**Protein changes from late G1 to S phase in mouse activated CD8 T cells**

Activated OT-1 CD8 T cells were fixed while cycling asynchronously and flow-sorted by cell cycle phase. Here, S-phase cells, identified by intermediate DNA content, are compared with late G1 cells, which have 2N DNA and high Rb phosphorylation.

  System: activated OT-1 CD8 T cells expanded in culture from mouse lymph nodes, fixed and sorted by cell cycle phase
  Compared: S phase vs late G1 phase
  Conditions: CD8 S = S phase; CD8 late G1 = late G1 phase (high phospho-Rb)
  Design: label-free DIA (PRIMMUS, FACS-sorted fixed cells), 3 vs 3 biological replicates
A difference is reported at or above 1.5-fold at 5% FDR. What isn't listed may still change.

Of 6696 proteins compared, 65 were higher and 2 lower in “CD8 S” than in “CD8 late G1”.

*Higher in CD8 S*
Neil3: 5.6×, q=0.001; Pimreg: 5.2×, q=7e-05; Prc1: 4.4×, q=7e-05; Sgo2a: 4.2×, q=0.0009; Ccnb1: 4.2×, q=5e-05; Ckap2l: 4.1×, q=0.0001; Nusap1: 4.1×, q=5e-05; Cdc20: 3.5×, q=4e-05; Ccna2: 3.4×, q=4e-05; Kif20a: 3.2×, q=0.0001; Gtse1: 3.2×, q=0.0001; Hmmr: 3.1×, q=7e-05; Kif18b: 3.1×, q=0.002; Plk1: 3×, q=0.0001; Tpx2: 2.9×, q=4e-05; Pttg1: 2.9×, q=0.001; Sgo1: 2.8×, q=9e-05; Depdc1b: 2.8×, q=0.001; Cenpe: 2.7×, q=0.0002; Cdca3: 2.6×, q=0.006; Arhgap11a: 2.6×, q=4e-05; Kif23: 2.6×, q=4e-05; Arhgap19: 2.5×, q=0.02; Cdca5: 2.5×, q=5e-05; Knl1: 2.5×, q=0.003; Kif22: 2.4×, q=0.0002.
Racgap1: 2.4×, q=5e-05; Ect2: 2.4×, q=4e-05; Esco2: 2.3×, q=0.0002; Aurka: 2.3×, q=5e-05; Bub1b: 2.3×, q=4e-05; Ndc80: 2.2×, q=5e-05; Espl1: 2.2×, q=4e-05; Rrm2: 2.2×, q=4e-05; Spdl1: 2.1×, q=4e-05; Spag5: 2.1×, q=7e-05; Ska3: 2.1×, q=8e-05; Nuf2: 2.1×, q=4e-05; Kifc1: 2×, q=8e-05; Ccnb2: 2×, q=0.001; Kif11: 2×, q=7e-05; Aurkb: 2×, q=0.0001; Bub1: 2×, q=0.003; Gmnn: 2×, q=0.0001; Prr11: 1.9×, q=0.003; Fbxo5: 1.9×, q=0.003; Incenp: 1.9×, q=0.0004; Pclaf: 1.9×, q=0.0001; Fam111a: 1.9×, q=0.0005; Dlgap5: 1.8×, q=0.0003; Melk: 1.8×, q=0.003; Atad2: 1.7×, q=5e-05.
Brca1: 1.7×, q=0.0002; Sass6: 1.7×, q=7e-05; Ttk: 1.7×, q=0.001; Enkd1: 1.7×, q=0.01; E2f8: 1.6×, q=0.05; Anln: 1.6×, q=0.003; Tacc3: 1.6×, q=0.0002; Diaph3: 1.5×, q=0.006; Birc5: 1.5×, q=0.04; Cdca2: 1.5×, q=0.001; Blm: 1.5×, q=0.0002; Ckap2: 1.5×, q=0.01; Aspm: 1.5×, q=0.02.

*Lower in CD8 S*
Erlec1: 1.7×, q=0.003; Kif1b: 1.6×, q=0.002.

The proteins that rise are mostly mitotic regulators, including cyclin A2, cyclin B1, Cdc20, Plk1, TPX2 and shugoshins. This fits their synthesis beginning during S phase in preparation for mitosis. Very few proteins fall.